**Aqueous humor proteome of rhesus macaques with surviving pig corneal xenografts**

Rhesus macaques received full-thickness corneal grafts from wild-type miniature pigs and were kept on systemic and topical immunosuppression (steroids with tacrolimus and rituximab). Aqueous humor, the fluid filling the front chamber of the eye, was drawn from animals whose grafts stayed clear, with a clinical score of 0 for at least six months. Aqueous humor is secreted mainly by the ciliary epithelium; most of its proteins come from plasma, but it also carries proteins secreted by the ciliary body and other eye tissues.

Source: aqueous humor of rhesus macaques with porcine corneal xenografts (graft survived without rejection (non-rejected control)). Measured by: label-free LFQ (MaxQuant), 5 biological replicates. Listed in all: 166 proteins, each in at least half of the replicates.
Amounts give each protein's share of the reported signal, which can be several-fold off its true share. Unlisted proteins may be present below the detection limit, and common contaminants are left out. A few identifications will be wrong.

Albumin (ALB): 54%; Beta-1 metal-binding globulin (EGK_12095): 26%; Ig-like domain-containing protein (A0A5F7ZZG1): 2.6%; Glutathione-independent PGD synthase (PTGDS): 1.6%; Ig-like domain-containing protein (F7H602): 1.1%; C3-beta-c (C3): 0.86%; Gc-globulin (EGK_15808): 0.85%; SERPIN domain-containing protein (EGK_18500): 0.77%; Transthyretin (TTR): 0.76%; Haptoglobin (HP): 0.72%; Cystatin-C (CST3): 0.62%; Ig-like domain-containing protein (A0A5F8AQ60): 0.59%; Ig-like domain-containing protein (F7GMK4): 0.49%; Ceruloplasmin (CP): 0.46%; Hemopexin (EGK_06541): 0.46%; C3/C5 convertase (C2): 0.36%; Clusterin (CLU): 0.36%; Histidine-rich glycoprotein (EGK_11809): 0.36%; Actin-depolymerizing factor (GSN): 0.32%; C4a anaphylatoxin (C4B): 0.32%; Pigment epithelium-derived factor (EGK_07990): 0.3%; Dickkopf WNT signaling pathway inhibitor 3 (DKK3): 0.3%.
Alpha-1-B glycoprotein (A1BG): 0.28%; Plasminogen (PLG): 0.28%; EGF containing fibulin extracellular matrix protein 1 (EFEMP1): 0.27%; Retinol binding protein 3 (RBP3): 0.26%; Antithrombin-III (SERPINC1): 0.24%; Glutathione peroxidase (GPX3): 0.23%; Ectonucleotide pyrophosphatase/phosphodiesterase family member 2 isoform 2 preproprotein (ENPP2): 0.22%; Alpha-2-glycoprotein 1, zinc-binding (AZGP1): 0.2%; Opticin (EGK_01778): 0.2%; Ig-like domain-containing protein (H9H2V9): 0.18%; Ig-like domain-containing protein (F7DKI0): 0.18%; Uncharacterized protein (CFH): 0.17%; Apolipoprotein H (APOH): 0.15%; Alpha-2-macroglobulin (A2M): 0.15%; Ig-like domain-containing protein (EGK_02861): 0.13%; Fibulin-1 (FBLN1): 0.13%; Calsyntenin 1 (CLSTN1): 0.13%; Ig-like domain-containing protein (F6RL43): 0.12%; Apolipoprotein A-I (APOA1): 0.12%; Apolipoprotein E (APOE): 0.11%; Alpha-2-HS-glycoprotein (EGK_11811): 0.11%; Alpha-1-acid glycoprotein (EGK_07394): 0.1%.
Osteopontin isoform a (SPP1): 0.1%; Latent transforming growth factor beta binding protein 2 (LTBP2): 0.1%; Serpin family A member 3 (SERPINA3): 0.094%; Serpin family G member 1 (SERPING1): 0.09%; Amyloid beta precursor like protein 2 (EGK_07097): 0.086%; Fibrillin-1 (FBN1): 0.083%; Alpha-albumin (EGK_15801): 0.08%; Lysozyme C (LYZ): 0.061%; Insulin like growth factor binding protein 7 (IGFBP7): 0.061%; Uncharacterized protein (F5): 0.059%; Superoxide dismutase (SOD3): 0.054%; Complement component C9 (C9): 0.048%; Myocilin (MYOC): 0.047%; Angiotensin 1-10 (AGT): 0.043%; Apolipoprotein D (EGK_12242): 0.043%; Insulin-like growth factor-binding protein 6 (IGFBP6): 0.041%; Ig-like domain-containing protein (A0A5F8A5V0): 0.036%; Apolipoprotein A-II (APOA2): 0.032%, found in 4 of 5; C-type lectin domain-containing protein (EGK_11724): 0.031%; SPARC like 1 (SPARCL1): 0.03%; Desmoplakin (EGK_14450): 0.03%; Prosaposin (PSAP): 0.029%.
Wnt inhibitory factor 1 (WIF1): 0.029%, found in 4 of 5; Insulin-like growth factor-binding protein 4 (IGFBP4): 0.029%; Ig-like domain-containing protein (F6RL61): 0.029%, found in 4 of 5; Plasma retinol-binding protein (EGK_19911): 0.028%; Cystatin fetuin-B-type domain-containing protein (EGK_11810): 0.027%; Superoxide dismutase [Cu-Zn] (SOD1): 0.027%, found in 4 of 5; WAP, follistatin/kazal, immunoglobulin, kunitz and netrin domain containing 2 (WFIKKN2): 0.026%; C3 and PZP-like alpha-2-macroglobulin domain-containing protein 8 (EGK_10287): 0.025%; Alpha-2-antiplasmin (EGK_07989): 0.024%; Vitronectin (VTN): 0.024%; Chitinase-3-like protein 1 (EGK_01783): 0.023%, found in 4 of 5; Peptidase S1 domain-containing protein (TPSD1): 0.023%, found in 4 of 5; Transforming growth factor-beta-induced protein ig-h3 (TGFBI): 0.022%; Junction plakoglobin (JUP): 0.021%; Ig-like domain-containing protein (A0A5F8A1C2): 0.02%, found in 4 of 5; ABI family member 3 binding protein (ABI3BP): 0.02%, found in 4 of 5; Beta-2-microglobulin (B2M): 0.019%; Basement membrane-specific heparan sulfate proteoglycan core protein (EGK_00344): 0.017%; Amyloid-beta A4 protein (APP): 0.017%; Insulin-like growth factor-binding protein 2 (IGFBP2): 0.017%; Secreted frizzled-related protein 3 (EGK_04597): 0.015%; Coagulation factor XII (EGK_17196): 0.015%, found in 4 of 5.
Bradykinin (EGK_12191): 0.015%; Reelin (RELN): 0.014%; 72 kDa gelatinase (MMP2): 0.014%; Epididymal secretory protein E1 (NPC2): 0.014%; F-spondin (SPON1): 0.014%; Adipsin (CFD): 0.014%, found in 4 of 5; Metalloproteinase inhibitor 2 (EGK_09046): 0.014%, found in 4 of 5; Lumican (EGK_04048): 0.013%; Pappalysin 2 (PAPPA2): 0.013%, found in 4 of 5; Anti-quaternary epitope monoclonal antibody heavy chain (F1D883): 0.013%, found in 4 of 5; Inter-alpha-trypsin inhibitor heavy chain 2 (ITIH2): 0.013%, found in 3 of 5; Osteonectin (SPARC): 0.013%, found in 4 of 5; Ceramidase (ASAH1): 0.012%; Dermcidin (EGK_03743): 0.012%, found in 3 of 5; Chromogranin-A (EGK_18478): 0.012%; Complement factor I preproprotein (CFI): 0.011%; Metalloproteinase inhibitor 1 (TIMP1): 0.011%, found in 4 of 5; CN hydrolase domain-containing protein (EGK_12122): 0.011%; Insulin like growth factor binding protein acid labile subunit (IGFALS): 0.011%, found in 4 of 5; Ig-like domain-containing protein (EGK_02848): 0.011%, found in 4 of 5; Follistatin-related protein 1 (EGK_11334): 0.01%; Actin, cytoplasmic 2 (ACTG1): 0.01%.
Complement C8 gamma chain (C8G): 0.01%; Procollagen C-endopeptidase enhancer 1 (PCOLCE): 0.01%, found in 4 of 5; Complement C8 alpha chain (C8A): 0.0099%; Alpha-1-microglobulin (AMBP): 0.0098%, found in 3 of 5; Complement component C6 (EGK_16449): 0.0098%, found in 4 of 5; Desmosomal glycoprotein 1 (EGK_09609): 0.0097%, found in 4 of 5; Prothrombin (EGK_06305): 0.0094%; Semaphorin-L (EGK_17669): 0.0094%; Glyceraldehyde-3-phosphate dehydrogenase (GAPDH): 0.0093%; Heparin cofactor 2 (SERPIND1): 0.0093%; C4a anaphylatoxin (LOC723314): 0.0091%, found in 4 of 5; Complement component 8 subunit beta (C8B): 0.0089%, found in 4 of 5; Beta-1,4-glucuronyltransferase 1 (B4GAT1): 0.0088%; Inter-alpha-trypsin inhibitor heavy chain 4 (ITIH4): 0.0088%, found in 4 of 5; Phosphatidylethanolamine binding protein 4 (PEBP4): 0.0087%, found in 4 of 5; Nucleobindin-1 (NUCB1): 0.0083%, found in 4 of 5; C-terminal peptide (SCG5): 0.0082%; LRRNT domain-containing protein (EGK_01779): 0.0081%; Cadherin-2 (CDH2): 0.0079%; Collagen type IX alpha 2 chain (COL9A2): 0.0078%, found in 4 of 5; Complement C7 (C7): 0.0076%; Cartilage acidic protein 1 (CRTAC1): 0.0075%.
C3/C5 convertase (EGK_14737): 0.0074%, found in 4 of 5; Cathepsin B (CTSB): 0.0073%, found in 4 of 5; Ribonuclease 4 (RAB1): 0.0073%, found in 4 of 5; Carboxypeptidase E (CPE): 0.0072%, found in 4 of 5; Chemerin (RARRES2): 0.0069%, found in 4 of 5; Apolipoprotein A-IV (EGK_06926): 0.0069%, found in 3 of 5; Sulfhydryl oxidase (QSOX1): 0.0068%; Chordin like 1 (EGK_20829): 0.0067%, found in 4 of 5; Monocyte differentiation antigen CD14 (CD14): 0.0067%, found in 4 of 5; Complement C1s subcomponent (C1S): 0.0061%, found in 4 of 5; Pro-SAAS (EGK_20472): 0.0059%, found in 4 of 5; Ig-like domain-containing protein (EGK_02851): 0.0055%, found in 3 of 5; Fibronectin (EGK_04766): 0.0054%, found in 3 of 5; Insulin-like growth factor-binding protein 5 (IGFBP5): 0.0054%, found in 4 of 5; Cathepsin L1 preproprotein (CTSL1): 0.0053%, found in 4 of 5; Decorin (DCN): 0.0053%, found in 3 of 5; Papilin, proteoglycan like sulfated glycoprotein (PAPLN): 0.0052%, found in 3 of 5; Immunglobulin light chain variable region (A0A5F7ZBK6): 0.0051%, found in 3 of 5; Inter-alpha-trypsin inhibitor heavy chain 5 (ITIH5): 0.005%, found in 3 of 5; Hemoglobin subunit beta (HBB): 0.0049%, found in 3 of 5; Testican-1 (EGK_16886): 0.0045%; Secretogranin III (EGK_17495): 0.0045%, found in 3 of 5.
Transforming growth factor beta (TGFB2): 0.0044%, found in 4 of 5; Angiopoietin like 7 (ANGPTL7): 0.0043%, found in 4 of 5; Anti-quaternary epitope monoclonal antibody heavy chain (F1D885): 0.0039%, found in 3 of 5; Ig-like domain-containing protein (F7GMK5): 0.0037%, found in 3 of 5; Leucine-rich alpha-2-glycoprotein (EGK_09944): 0.0035%, found in 3 of 5; Ig-like domain-containing protein (A0A5F8A442): 0.0033%, found in 4 of 5; SERPIN domain-containing protein (EGK_11928): 0.0032%, found in 4 of 5; Collagen alpha-1(XVIII) chain isoform 2 (COL18A1): 0.003%, found in 3 of 5; Ig-like domain-containing protein (EGK_21453): 0.0029%, found in 3 of 5; Follistatin like 5 (FSTL5): 0.0021%, found in 3 of 5; Collagen alpha-1(VI) chain (COL6A1): 0.0017%, found in 3 of 5; Insulin-like growth factor II (IGF2): 0.0015%, found in 3 of 5.

Albumin and transferrin (beta-1 metal-binding globulin) lead the list, followed by immunoglobulins, as expected for a fluid whose proteins come mainly from plasma. Locally made eye proteins also rank high, notably prostaglandin D synthase, transthyretin and cystatin C.